# CG4364 (Pescadillo homolog), Drosophila melanogaster

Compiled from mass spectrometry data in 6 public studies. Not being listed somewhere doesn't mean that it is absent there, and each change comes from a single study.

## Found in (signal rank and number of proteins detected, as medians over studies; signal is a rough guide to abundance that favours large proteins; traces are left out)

S2R+ cells  #1600 of 4200 (1 study)
prepupa  #2900 of 6900 (1 study)
larva  #3000 of 5100 (2 studies, 2300 to 3600)

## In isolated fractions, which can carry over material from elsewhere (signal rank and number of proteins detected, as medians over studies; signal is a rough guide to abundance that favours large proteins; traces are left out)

Kc167 cells, nucleus  #700 of 3600 (1 study)
L2-4 cells, final pellet  #840 of 3300 (1 study)

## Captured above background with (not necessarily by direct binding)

Vasa-GFP pull-down vs GFP alone, in anti-GFP pull-downs from ovaries of transgenic Drosophila melanogaster flies: quantified only in Vasa (n=3)